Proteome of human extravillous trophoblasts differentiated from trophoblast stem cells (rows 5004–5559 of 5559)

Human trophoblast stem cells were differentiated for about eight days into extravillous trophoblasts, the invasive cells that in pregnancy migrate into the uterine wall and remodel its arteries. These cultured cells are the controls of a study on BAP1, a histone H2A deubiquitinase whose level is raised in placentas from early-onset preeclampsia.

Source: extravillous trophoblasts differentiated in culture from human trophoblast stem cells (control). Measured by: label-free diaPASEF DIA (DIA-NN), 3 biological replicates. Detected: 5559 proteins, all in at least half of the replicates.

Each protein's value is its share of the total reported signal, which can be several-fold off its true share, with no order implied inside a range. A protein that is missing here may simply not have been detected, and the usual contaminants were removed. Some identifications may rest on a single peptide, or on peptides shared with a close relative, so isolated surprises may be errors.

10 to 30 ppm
(Lyso)-N-acylphosphatidylethanolamine lipase (ABHD4); Arginase-1 (ARG1); Rho GTPase-activating protein 45 (ARHGAP45); Aurora kinase A (AURKA); Bridge-like lipid transfer protein family member 2 (BLTP2); Cyclin-dependent kinase 17 (CDK17); Cyclin-dependent kinase-like 5 (CDKL5/PRKD3/CDKL1/…); Cilia- and flagella-associated protein 298 (CFAP298); Chromosome alignment-maintaining phosphoprotein 1 (CHAMP1); Rab proteins geranylgeranyltransferase component A 2 (CHML); H(+)/Cl(-) exchange transporter 3 (CLCN3/CLCN4/CLCN5); CCR4-NOT transcription complex subunit 11 (CNOT11); DCN1-like protein 5 (DCUN1D5); Differentially expressed in FDCP 6 homolog (DEF6); DnaJ homolog subfamily B member 9 (DNAJB9); Dynein light chain roadblock-type 1 (DYNLRB1); ER degradation-enhancing alpha-mannosidase-like protein 2 (EDEM2); ETS-related transcription factor Elf-1 (ELF1); Filamin A-interacting protein 1-like (FILIP1L); Galactocerebrosidase (GALC); Transcriptional repressor p66-beta (GATAD2B); Putative glutathione hydrolase 3 proenzyme (GGT3P/GGT1/GGT2P); Glucocorticoid modulatory element-binding protein 2 (GMEB2); General transcription factor IIH subunit 4 (GTF2H4); Haloacid dehalogenase-like hydrolase domain-containing protein 2 (HDHD2); BLOC-2 complex member HPS6 (HPS6); Interferon-induced protein with tetratricopeptide repeats 5 (IFIT5).
Inhibitor of nuclear factor kappa-B kinase subunit beta (IKBKB); KICSTOR complex protein ITFG2 (ITFG2); G-protein coupled receptor-associated protein LMBRD2 (LMBRD2); Transforming growth factor beta activator LRRC32 (LRRC32); Leucine zipper transcription factor-like protein 1 (LZTFL1); Membrane-associated guanylate kinase, WW and PDZ domain-containing protein 1 (MAGI1); Mannosyl-oligosaccharide 1,2-alpha-mannosidase IC (MAN1C1); Myristoylated alanine-rich C-kinase substrate (MARCKS); Mesoderm induction early response protein 1 (MIER1); Myocardin-related transcription factor A (MRTFA/MRTFB); Cytochrome c oxidase subunit 3 (MT-CO3); Metastasis-associated protein MTA1 (MTA1); Transcription termination factor 4, mitochondrial (MTERF4); Myotubularin-related protein 10 (MTMR10); Myotubularin-related protein 9 (MTMR9); Nuclear cap-binding protein subunit 3 (NCBP3); Neurochondrin (NCDN); E3 ubiquitin-protein ligase NEURL1 (NEURL1); Ribosyldihydronicotinamide dehydrogenase [quinone] (NQO2); Protein FAN (NSMAF); Putative methyltransferase NSUN5C (NSUN5P2/NSUN5); Nuclear valosin-containing protein-like (NVL); Optineurin (OPTN); Origin recognition complex subunit 3 (ORC3); Pleckstrin homology-like domain family B member 3 (PHLDB3); Type 1 phosphatidylinositol 4,5-bisphosphate 4-phosphatase (PIP4P1); Cytoplasmic phosphatidylinositol transfer protein 1 (PITPNC1).
DNA-directed RNA polymerase I subunit RPA49 (POLR1E); DNA-directed RNA polymerase III subunit RPC2 (POLR3B); DNA-directed RNA polymerase III subunit RPC5 (POLR3E); Periphilin-1 (PPHLN1); Pre-mRNA-processing factor 39 (PRPF39); Tyrosine-protein phosphatase non-receptor type 14 (PTPN14/PTPN21); Ral GTPase-activating protein subunit alpha-2 (RALGAPA2); Retinoblastoma-associated protein (RB1); E3 ubiquitin-protein ligase RBBP6 (RBBP6); RNA-binding motif, single-stranded-interacting protein 2 (RBMS2); Proto-oncogene c-Rel (REL); Small ribosomal subunit protein eS4, Y isoform 1 (RPS4Y1/RPS4Y2); Ras-responsive element-binding protein 1 (RREB1); Protein sidekick-2 (SDK2); Methanethiol oxidase (SELENBP1); Neutral amino acid transporter A (SLC1A4); Stromal membrane-associated protein 2 (SMAP2); N-lysine methyltransferase SMYD2 (SMYD2); Spastin (SPAST); Splicing regulatory glutamine/lysine-rich protein 1 (SREK1); Serum response factor-binding protein 1 (SRFBP1); Protein TANC2 (TANC2); TBC domain-containing protein kinase-like protein (TBCK); Alpha-globin transcription factor CP2 (TFCP2); Transforming growth factor-beta receptor-associated protein 1 (TGFBRAP1); Rho guanine nucleotide exchange factor TIAM1 (TIAM1); Thymidine kinase, cytosolic (TK1).
TLC domain-containing protein 1 (TLCD1); Transmembrane protein 184B (TMEM184B); Transmembrane protein 208 (TMEM208); Transmembrane protein 243 (TMEM243); Transmembrane protein 254 (TMEM254); Tumor necrosis factor alpha-induced protein 3 (TNFAIP3); Tumor necrosis factor receptor superfamily member 10B (TNFRSF10B); Tripartite motif-containing protein 26 (TRIM26); Mitochondrial tRNA-specific 2-thiouridylase 1 (TRMU); TSC22 domain family protein 1 (TSC22D1); Ubiquitin-conjugating enzyme E2 E3 (UBE2E3/UBE2E2); Ubiquitin-like protein 3 (UBL3); Upstream stimulatory factor 2 (USF2); Ubiquitin carboxyl-terminal hydrolase 3 (USP3); Vacuolar protein sorting-associated protein 37C (VPS37C); WD repeat, SAM and U-box domain-containing protein 1 (WDSUB1); E3 SUMO-protein ligase ZBED1 (ZBED1); AN1-type zinc finger protein 5 (ZFAND5).

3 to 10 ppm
Protein AAR2 homolog (AAR2); ATP-binding cassette sub-family C member 5 (ABCC5); Activator of basal transcription 1 (ABT1); Angiotensin-converting enzyme 2 (ACE2); Actin-related protein 6 (ACTR6); Activin receptor type-1 (ACVR1); Disintegrin and metalloproteinase domain-containing protein 12 (ADAM12); AarF domain-containing protein kinase 1 (ADCK1); Zinc finger protein AEBP2 (AEBP2); AF4/FMR2 family member 4 (AFF4); Aftiphilin (AFTPH); Arf-GAP domain and FG repeat-containing protein 2 (AGFG2); 1-acyl-sn-glycerol-3-phosphate acyltransferase delta (AGPAT4); AKT-interacting protein (AKTIP); RNA demethylase ALKBH5 (ALKBH5); E3 ubiquitin-protein ligase AMFR (AMFR); Angiomotin-like protein 2 (AMOTL2).
Aminomethyltransferase, mitochondrial (AMT); Ankyrin-1 (ANK1); Ankyrin repeat domain-containing protein 2 (ANKRD2); AP-4 complex subunit beta-1 (AP4B1); AP-4 complex subunit sigma-1 (AP4S1); AP-5 complex subunit sigma-1 (AP5S1); Methylthioribulose-1-phosphate dehydratase (APIP); DCC-interacting protein 13-beta (APPL2); Arginase-2, mitochondrial (ARG2); Rho guanine nucleotide exchange factor 12 (ARHGEF12); ADP-ribosylation factor-like protein 2-binding protein (ARL2BP); ADP-ribosylation factor-like protein 4C (ARL4C); Arylsulfatase B (ARSB); Splicing regulator ARVCF (ARVCF); Arf-GAP with SH3 domain, ANK repeat and PH domain-containing protein 2 (ASAP2/ASAP1); Cyclic AMP-dependent transcription factor ATF-6 beta (ATF6B); Autophagy-related protein 2 homolog A (ATG2A).
Autophagy-related protein 2 homolog B (ATG2B); Atrophin-1 (ATN1); Phospholipid-transporting ATPase IG (ATP11C); Probable phospholipid-transporting ATPase IIB (ATP9B/ATP9A); Cell death regulator Aven (AVEN); Beta-1,3-galactosyltransferase 6 (B3GALT6); Bromodomain adjacent to zinc finger domain protein 2A (BAZ2A); B-cell lymphoma/leukemia 10 (BCL10); D-beta-hydroxybutyrate dehydrogenase, mitochondrial (BDH1); Bridge-like lipid transfer protein family member 3A (BLTP3A); Bone morphogenetic protein 1 (BMP1); BCL2/adenovirus E1B 19 kDa protein-interacting protein 2 (BNIP2); BLOC-1-related complex subunit 5 (BORCS5); BLOC-1-related complex subunit 7 (BORCS7); BRCA1-associated protein (BRAP); Breast cancer metastasis-suppressor 1-like protein (BRMS1L); TATA-binding protein-associated factor 172 (BTAF1).
Biotinidase (BTD); Protein C10 (C12orf57); UPF0235 protein C15orf40 (C15orf40); Uncharacterized protein C19orf47 (C19orf47); UPF0690 protein C1orf52 (C1orf52); Complement C3 (C3); UPF0489 protein C5orf22 (C5orf22); UPF0669 protein C6orf120 (C6orf120); UPF0488 protein C8orf33 (C8orf33); Splicing factor Cactin (CACTIN); Calcium-binding and coiled-coil domain-containing protein 2 (CALCOCO2); 3-oxoacyl-[acyl-carrier-protein] reductase (CBR4); Collagen and calcium-binding EGF domain-containing protein 1 (CCBE1); G1/S-specific cyclin-E2 (CCNE2/CCNE1); Cyclin-T1 (CCNT1); C-C chemokine receptor type 1 (CCR1); Cell division cycle protein 27 homolog (CDC27).
Cyclin-dependent kinase 12 (CDK12); Cyclin-dependent kinase 8 (CDK8/CDK19); Threonylcarbamoyladenosine tRNA methylthiotransferase (CDKAL1); Centrosomal protein of 131 kDa (CEP131); Coiled-coil-helix-coiled-coil-helix domain-containing protein 7 (CHCHD7); Chromodomain-helicase-DNA-binding protein 9 (CHD9/CHD6/CHD8/…); Chondroitin sulfate synthase 1 (CHSY1); Claudin-7 (CLDN7); Calsyntenin-3 (CLSTN3); CKLF-like MARVEL transmembrane domain-containing protein 6 (CMTM6); CCR4-NOT transcription complex subunit 6-like (CNOT6L/CNOT6); Collagen alpha-3(IX) chain (COL9A3); COMM domain-containing protein 7 (COMMD7); Ubiquinone biosynthesis monooxygenase COQ6, mitochondrial (COQ6); Beta-crystallin A3 (CRYBA1); Protein CutA (CUTA); Spliceosome-associated protein CWC27 homolog (CWC27).
CXXC-type zinc finger protein 1 (CXXC1); Disabled homolog 2-interacting protein (DAB2IP/RASAL2); DCN1-like protein 3 (DCUN1D3); Protein DDI1 homolog 1 (DDI1); Epithelial discoidin domain-containing receptor 1 (DDR1/DDR2); ATP-dependent RNA helicase DDX55 (DDX55); ATP-dependent RNA helicase DHX33 (DHX33); ATP-dependent RNA helicase DHX8 (DHX8); Divergent protein kinase domain 1A (DIPK1A); Dickkopf-related protein 3 (DKK3); DnaJ homolog subfamily C member 17 (DNAJC17); Auxilin (DNAJC6); DNA (cytosine-5)-methyltransferase 3B (DNMT3B); Deoxynucleotidyltransferase terminal-interacting protein 2 (DNTTIP2); Dolichyldiphosphatase 1 (DOLPP1); Diphthine--ammonia ligase (DPH6); Dipeptidyl peptidase 8 (DPP8).
Protein dpy-30 homolog (DPY30); Dermatan-sulfate epimerase (DSE); Segment polarity protein dishevelled homolog DVL-2 (DVL2/DVL3); Dynein light chain Tctex-type 3 (DYNLT3); Epidermal growth factor-like protein 7 (EGFL7); Histone-lysine N-methyltransferase EHMT1 (EHMT1); Probable RNA-binding protein EIF1AD (EIF1AD); Engulfment and cell motility protein 2 (ELMO2); Engulfment and cell motility protein 3 (ELMO3); Elongin-A (ELOA); Cytosolic endo-beta-N-acetylglucosaminidase (ENGASE); Ephrin type-A receptor 8 (EPHA8/EPHA5/EPHB4); Bifunctional epoxide hydrolase 2 (EPHX2); Epidermal growth factor receptor kinase substrate 8 (EPS8); ERI1 exoribonuclease 3 (ERI3); Endoplasmic reticulum resident protein 27 (ERP27); Espin (ESPN).
Ethanolamine kinase 1 (ETNK1); Protein eva-1 homolog B (EVA1B); Ecotropic viral integration site 5 protein homolog (EVI5); EVI5-like protein (EVI5L); Histone-lysine N-methyltransferase EZH2 (EZH2); 40-kDa huntingtin-associated protein (F8A1); Protein FAM177A1 (FAM177A1); Glycosaminoglycan xylosylkinase (FAM20B); Fructose-1,6-bisphosphatase 1 (FBP1); Fructose-1,6-bisphosphatase isozyme 2 (FBP2/FBP1); F-box/LRR-repeat protein 20 (FBXL20); F-box only protein 2 (FBXO2); F-box only protein 3 (FBXO3); F-box only protein 46 (FBXO46); FH2 domain-containing protein 1 (FHDC1); Peptidyl-prolyl cis-trans isomerase FKBP14 (FKBP14); Choline/ethanolamine transporter FLVCR1 (FLVCR1).
Forkhead box protein O4 (FOXO4/FOXO1/FOXO6); FRAS1-related extracellular matrix protein 2 (FREM2); FERM domain-containing protein 4A (FRMD4A); FERM domain-containing protein 8 (FRMD8); Ganglioside-induced differentiation-associated protein 2 (GDAP2); Gem-associated protein 8 (GEMIN8); ADP-ribosylation factor-binding protein GGA2 (GGA2); GH3 domain-containing protein (GHDC); GRB10-interacting GYF protein 1 (GIGYF1); Guanine nucleotide-binding protein-like 3-like protein (GNL3L); GPALPP motifs-containing protein 1 (GPALPP1); Glycerophosphocholine phosphodiesterase GPCPD1 (GPCPD1); Integral membrane protein GPR180 (GPR180); Glutathione peroxidase 3 (GPX3); GRAM domain-containing protein 2A (GRAMD2A); G protein-coupled receptor kinase 3 (GRK3); Metabotropic glutamate receptor 1 (GRM1).
GrpE protein homolog 2, mitochondrial (GRPEL2); Glutathione S-transferase Mu 2 (GSTM2); General transcription factor IIE subunit 1 (GTF2E1); General transcription factor IIH subunit 1 (GTF2H1); General transcription factor IIH subunit 2 (GTF2H2/GTF2H2C); General transcription factor IIH subunit 3 (GTF2H3); Hyaluronan and proteoglycan link protein 4 (HAPLN4/HAPLN3); Probable helicase with zinc finger domain (HELZ); Non-histone chromosomal protein HMG-14 (HMGN1); High mobility group nucleosome-binding domain-containing protein 3 (HMGN3); Protein Hook homolog 1 (HOOK1); Hyccin 2 (HYCC2); Putative hydroxypyruvate isomerase (HYI); Interferon alpha-inducible protein 27, mitochondrial (IFI27); Intraflagellar transport protein 25 homolog (IFT25); Insulin-like growth factor 1 receptor (IGF1R); U3 small nucleolar ribonucleoprotein protein IMP3 (IMP3).
Integrator complex subunit 5 (INTS5); Integrator complex subunit 6 (INTS6); Iron-responsive element-binding protein 2 (IREB2); Interferon regulatory factor 2-binding protein 2 (IRF2BP2); Inositol-trisphosphate 3-kinase B (ITPKB/ITPKC); Histone acetyltransferase KAT7 (KAT7); Katanin p60 ATPase-containing subunit A1 (KATNA1); KATNB1-like protein 1 (KATNBL1); E3 ubiquitin-protein ligase KCMF1 (KCMF1); BTB/POZ domain-containing adapter for CUL3-mediated RhoA degradation protein 3 (KCTD10); BTB/POZ domain-containing protein KCTD5 (KCTD5); ER lumen protein-retaining receptor 2 (KDELR2); Kinesin-like protein KIF11 (KIF11); Kinesin-like protein KIF21B (KIF21B/KIF21A); Kinesin-like protein KIF3A (KIF3A); Kinesin-like protein KIF3B (KIF3B/KIF3A); Kinesin light chain 4 (KLC4).
Kelch-like protein 22 (KLHL22); Kelch-like protein 42 (KLHL42); Protein KRI1 homolog (KRI1); Leptin receptor gene-related protein (LEPROT); Leptin receptor overlapping transcript-like 1 (LEPROTL1); LIM domain kinase 2 (LIMK2); LIM domain only protein 7 (LMO7); Lon protease homolog 2, peroxisomal (LONP2); Lysophospholipid acyltransferase LPCAT4 (LPCAT4); Phosphatidate phosphatase LPIN1 (LPIN1); Phosphatidate phosphatase LPIN2 (LPIN2); Volume-regulated anion channel subunit LRRC8D (LRRC8D); Transcription factor MafF (MAFF); Epididymis-specific alpha-mannosidase (MAN2B2); Beta-mannosidase (MANBA); MAP7 domain-containing protein 3 (MAP7D3); Microtubule-associated protein RP/EB family member 2 (MAPRE2/MAPRE3).
MAU2 chromatid cohesion factor homolog (MAU2); Membrane-bound transcription factor site-1 protease (MBTPS1); Mucolipin-1 (MCOLN1); Mediator of RNA polymerase II transcription subunit 11 (MED11); Mediator of RNA polymerase II transcription subunit 12 (MED12); Mediator of RNA polymerase II transcription subunit 13 (MED13); Mediator of RNA polymerase II transcription subunit 14 (MED14); Mediator of RNA polymerase II transcription subunit 15 (MED15); Mediator of RNA polymerase II transcription subunit 22 (MED22); Mediator of RNA polymerase II transcription subunit 24 (MED24); Mediator of RNA polymerase II transcription subunit 25 (MED25/PTOV1); Menin (MEN1); rRNA N(6)-adenosine-methyltransferase METTL5 (METTL5); RNA-binding E3 ubiquitin-protein ligase MEX3C (MEX3C/MEX3B/MEX3D/…); Mitochondrial fission factor (MFF); Alpha-1,6-mannosylglycoprotein 6-beta-N-acetylglucosaminyltransferase A (MGAT5); Microsomal glutathione S-transferase 1 (MGST1).
Calcium uptake protein 2, mitochondrial (MICU2); E3 ubiquitin-protein ligase Midline-1 (MID1); Mitoguardin 1 (MIGA1); Misshapen-like kinase 1 (MINK1); Uncharacterized protein MISP3 (MISP3); MAP kinase-interacting serine/threonine-protein kinase 1 (MKNK1); Matrix metalloproteinase-19 (MMP19); MORC family CW-type zinc finger protein 3 (MORC3); Mortality factor 4-like protein 2 (MORF4L2); Mitochondrial pyruvate carrier 2 (MPC2); Large ribosomal subunit protein bL33m (MRPL33); Myocardin-related transcription factor B (MRTFB); Metallothionein-1F (MT1F); Mitochondrial fission regulator 1-like (MTFR1L); Phosphatidylinositol-3,5-bisphosphate 3-phosphatase MTMR3 (MTMR3/MTMR4); Protein MTSS 2 (MTSS2); Myosin light chain kinase, smooth muscle (MYLK).
N-alpha-acetyltransferase 11 (NAA11); Nucleus accumbens-associated protein 2 (NACC2/NACC1); NAD kinase (NADK); N-acylneuraminate-9-phosphatase (NANP); Beta-soluble NSF attachment protein (NAPB); Neuron navigator 1 (NAV1); Neuron navigator 2 (NAV2); Neurobeachin-like protein 1 (NBEAL1); NBPF family member NBPF9 (NBPF9/NBPF12/NBPF15/…); F-box only protein 50 (NCCRP1); Nuclear receptor coactivator 3 (NCOA3); Nuclear distribution protein nudE homolog 1 (NDE1); NEDD4 family-interacting protein 2 (NDFIP2); NADPH-dependent diflavin oxidoreductase 1 (NDOR1); NADH dehydrogenase [ubiquinone] flavoprotein 3, mitochondrial (NDUFV3); Nebulette (NEBL/NEB); Nectin-4 (NECTIN4).
Protein NEDD1 (NEDD1); E3 ubiquitin-protein ligase NEDD4-like (NEDD4L); Nuclear envelope integral membrane protein 1 (NEMP1); Non-homologous end-joining factor 1 (NHEJ1); NHL repeat-containing protein 3 (NHLRC3); NHS-like protein 1 (NHSL1); NHS-like protein 3 (NHSL3); MKI67 FHA domain-interacting nucleolar phosphoprotein (NIFK); Magnesium transporter NIPA2 (NIPA2); Normal mucosa of esophagus-specific gene 1 protein (NMES1); Glycylpeptide N-tetradecanoyltransferase 2 (NMT2/NMT1); Neurogenic locus notch homolog protein 1 (NOTCH1/NOTCH3); Neurogenic locus notch homolog protein 2 (NOTCH2); Neuropilin-1 (NRP1); 5'-nucleotidase domain-containing protein 2 (NT5DC2); 5'-nucleotidase (NT5E); Netrin-1 (NTN1).
Uridine diphosphate glucose pyrophosphatase NUDT14 (NUDT14); Nucleotide triphosphate diphosphatase NUDT15 (NUDT15); Acyl-coenzyme A diphosphatase NUDT19 (NUDT19); OCIA domain-containing protein 2 (OCIAD2); 2-oxoglutarate and iron-dependent oxygenase domain-containing protein 3 (OGFOD3); Osteopetrosis-associated transmembrane protein 1 (OSTM1); Membrane progestin receptor alpha (PAQR7); PAX-interacting protein 1 (PAXIP1); Phosphoenolpyruvate carboxykinase, cytosolic [GTP] (PCK1/PCK2); Proprotein convertase subtilisin/kexin type 6 (PCSK6); Glucose 1,6-bisphosphate synthase (PGM2L1); CDP-diacylglycerol--glycerol-3-phosphate 3-phosphatidyltransferase, mitochondrial (PGS1); Phosphatase and actin regulator 4 (PHACTR4); PHD finger protein 23 (PHF23); PHD finger protein 3 (PHF3); Membrane-associated phosphatidylinositol transfer protein 2 (PITPNM2); Serine/threonine-protein kinase N1 (PKN1).
Group XIIA secretory phospholipase A2 (PLA2G12A); Pleckstrin homology domain-containing family A member 8 (PLEKHA8/PLEKHA8P1); Pleckstrin homology domain-containing family G member 3 (PLEKHG3); Perilipin-4 (PLIN4); Plexin-A1 (PLXNA1); Pogo transposable element with ZNF domain (POGZ); POU domain, class 2, transcription factor 1 (POU2F1); POU domain, class 2, transcription factor 2 (POU2F2/POU2F1/POU2F3); Liprin-alpha-2 (PPFIA2/PPFIA1/PPFIA4); RING-type E3 ubiquitin-protein ligase PPIL2 (PPIL2); Phostensin (PPP1R18); Serine/threonine-protein phosphatase 2B catalytic subunit gamma isoform (PPP3CC); Serine/threonine-protein phosphatase 6 regulatory subunit 2 (PPP6R2); Proline-rich protein PRCC (PRCC); DNA primase large subunit (PRIM2); Protein kinase C eta type (PRKCH); Serine/threonine-protein kinase D2 (PRKD2).
PRKR-interacting protein 1 (PRKRIP1); Prominin-2 (PROM2); Mitochondrial ribonuclease P catalytic subunit (PRORP); Protein PRRC2B (PRRC2B); Neurotrypsin (PRSS12); Serine protease 23 (PRSS23); Proteasome subunit beta type-10 (PSMB10); PSME3-interacting protein (PSME3IP1); Prostate tumor-overexpressed gene 1 protein (PTOV1); Receptor-type tyrosine-protein phosphatase T (PTPRT/PTPRM); Peroxisomal membrane protein 4 (PXMP4); Pygopus homolog 2 (PYGO2); Pyridine nucleotide-disulfide oxidoreductase domain-containing protein 1 (PYROXD1); Rab9 effector protein with kelch motifs (RABEPK); Cell cycle checkpoint protein RAD1 (RAD1); Rap1 GTPase-activating protein 1 (RAP1GAP); Putative ribosome-binding factor A, mitochondrial (RBFA).
RNA binding motif protein, X-linked-like-1 (RBMXL1); Retinoid-binding protein 7 (RBP7); Rabenosyn-5 (RBSN); MHC class II regulatory factor RFX1 (RFX1); RAB6A-GEF complex partner protein 2 (RGP1); Inactive rhomboid protein 1 (RHBDF1); Guanine nucleotide exchange factor subunit RIC1 (RIC1); Telomere-associated protein RIF1 (RIF1); E3 ubiquitin-protein ligase RING1 (RING1); Serine/threonine-protein kinase RIO1 (RIOK1); Serine/threonine-protein kinase RIO2 (RIOK2); Regulator of MON1-CCZ1 complex (RMC1); Ribosomal protein eL22-like (RPL22L1); Ribonuclease P protein subunit p25 (RPP25); Ribosomal RNA-processing protein 7 homolog A (RRP7A/RRP7BP); Retinoic acid receptor RXR-beta (RXRB); Ribitol-5-phosphate xylosyltransferase 1 (RXYLT1).
Sterile alpha motif domain-containing protein 1 (SAMD1); SAM and SH3 domain-containing protein 1 (SASH1/SAMSN1); Splicing factor, arginine/serine-rich 19 (SCAF1); Protein SCAF11 (SCAF11); Scavenger receptor class A member 3 (SCARA3); Splicing regulator SDE2 (SDE2); Serine dehydratase-like (SDSL); Phosphatidylcholine:ceramide cholinephosphotransferase 1 (SGMS1); Small glutamine-rich tetratricopeptide repeat-containing protein beta (SGTB); SH3 domain-binding protein 5 (SH3BP5); SH3 and multiple ankyrin repeat domains protein 2 (SHANK2); SH3KBP1-binding protein 1 (SHKBP1); NAD-dependent protein deacylase sirtuin-5, mitochondrial (SIRT5); Organic cation/carnitine transporter 2 (SLC22A5); Mitochondrial basic amino acids transporter (SLC25A29); Equilibrative nucleoside transporter 2 (SLC29A2); Solute carrier family 38 member 10 (SLC38A10).
Solute carrier family 41 member 3 (SLC41A3); Solute carrier family 66 member 3 (SLC66A3); Sodium- and chloride-dependent creatine transporter 1 (SLC6A8); Sodium/hydrogen exchanger 6 (SLC9A6); Ribosome biogenesis protein SLX9 homolog (SLX9); Structural maintenance of chromosomes protein 5 (SMC5); Nonsense-mediated mRNA decay factor SMG9 (SMG9); Sphingomyelin phosphodiesterase 2 (SMPD2); Smoothelin (SMTN); Sorting nexin-11 (SNX11); Sorting nexin-24 (SNX24); Sorting nexin-32 (SNX32/SNX6); Sorting nexin-7 (SNX7); Sorbin and SH3 domain-containing protein 2 (SORBS2/SORBS1); Transcription factor Sp3 (SP3); Sperm-associated antigen 1 (SPAG1); SPATS2-like protein (SPATS2L).
Cytospin-B (SPECC1); Helicase SRCAP (SRCAP); Protein SSXT (SS18); StAR-related lipid transfer protein 5 (STARD5); StAR-related lipid transfer protein 7, mitochondrial (STARD7); Small VCP/p97-interacting protein (SVIP); Synergin gamma (SYNRG); Synaptotagmin-7 (SYT7); Transcription initiation factor TFIID subunit 10 (TAF10); Transcription initiation factor TFIID subunit 4 (TAF4); Transmembrane anterior posterior transformation protein 1 homolog (TAPT1); Deoxyribonuclease TATDN3 (TATDN3); TATA box-binding protein-like 1 (TBPL1); T-box transcription factor TBX3 (TBX3); Tudor domain-containing protein 7 (TDRD7); Tectonin beta-propeller repeat-containing protein 1 (TECPR1); Teneurin-2 (TENM2/TENM3).
Mitochondrial import inner membrane translocase subunit Tim8 B (TIMM8B); Transducin-like enhancer protein 4 (TLE4); Transmembrane protein 179B (TMEM179B); Transmembrane protein 222 (TMEM222); Transmembrane protein 50A (TMEM50A); Transmembrane protein 59 (TMEM59); Tumor necrosis factor receptor superfamily member 10C (TNFRSF10C); Tonsoku-like protein (TONSL); Transformer-2 protein homolog alpha (TRA2A); TNF receptor-associated factor 3 (TRAF3); Trafficking protein particle complex subunit 2 (TRAPPC2/TRAPPC2B); Zinc finger protein RFP (TRIM27); tRNA (adenine(58)-N(1))-methyltransferase catalytic subunit TRMT61A (TRMT61A); tRNA (adenine(58)-N(1))-methyltransferase, mitochondrial (TRMT61B); Transient receptor potential cation channel subfamily M member 4 (TRPM4); Hamartin (TSC1); tRNA-splicing endonuclease subunit Sen34 (TSEN34).
Testis-specific Y-encoded-like protein 1 (TSPYL1); Testis-specific Y-encoded-like protein 5 (TSPYL5); Tetratricopeptide repeat protein 17 (TTC17); Tetratricopeptide repeat protein 9A (TTC9); TELO2-interacting protein 2 (TTI2); Thioredoxin, mitochondrial (TXN2); Thioredoxin domain-containing protein 15 (TXNDC15); Ubiquitin-conjugating enzyme E2 J2 (UBE2J2); Ubiquilin-1 (UBQLN1); Ubiquitin domain-containing protein 1 (UBTD1/UBTD2); E3 ubiquitin-protein ligase UHRF2 (UHRF2); Ubiquitin carboxyl-terminal hydrolase 28 (USP28); Ubiquitin carboxyl-terminal hydrolase 34 (USP34); Ubiquitin carboxyl-terminal hydrolase 46 (USP46); Protein UXT (UXT); Intermembrane lipid transfer protein VPS13D (VPS13D); Vacuolar protein sorting-associated protein 26C (VPS26C).
tRNA (guanine-N(7)-)-methyltransferase non-catalytic subunit WDR4 (WDR4); Xyloside xylosyltransferase 1 (XXYLT1); Xylulose kinase (XYLB); Transcriptional repressor protein YY1 (YY1); Protein archease (ZBTB8OS); Zinc finger CCHC-type and RNA-binding motif-containing protein 1 (ZCRB1); Zinc finger protein 217 (ZNF217); Zinc finger protein 346 (ZNF346); Zinc finger protein 609 (ZNF609); Zinc finger protein 787 (ZNF787); Zinc finger protein 804A (ZNF804A/GPATCH8/ZNF804B); Zinc finger HIT domain-containing protein 2 (ZNHIT2); Zinc finger SWIM domain-containing protein 8 (ZSWIM8); Protein zyg-11 homolog B (ZYG11B).

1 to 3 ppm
Cytosolic arginine sensor for mTORC1 subunit 2 (CASTOR2); Chloride intracellular channel protein 2 (CLIC2/CLIC6/CLIC5/…); Protein FAM210B, mitochondrial (FAM210B); F-box/LRR-repeat protein 3 (FBXL3); High mobility group nucleosome-binding domain-containing protein 5 (HMGN5); GTPase HRas (HRAS/KRAS); Kinesin-like protein KIF13A (KIF13A/KIF13B); Chromosome-associated kinesin KIF4A (KIF4A/KIF4B); MORC family CW-type zinc finger protein 1 (MORC1/MORC2); p53 and DNA damage-regulated protein 1 (PDRG1); Phosphatidylinositol 4,5-bisphosphate 3-kinase catalytic subunit alpha isoform (PIK3CA); RNA binding protein fox-1 homolog 2 (RBFOX2/RBFOX1); RANBP2-like and GRIP domain-containing protein 5/6 (RGPD5); Ethanolaminephosphotransferase 1 (SELENOI); Taperin (TPRN); Zinc finger protein 512B (ZNF512B); NFX1-type zinc finger-containing protein 1 (ZNFX1).

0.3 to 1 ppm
Histone H2AX (H2AX/H2AC21/H2AC1).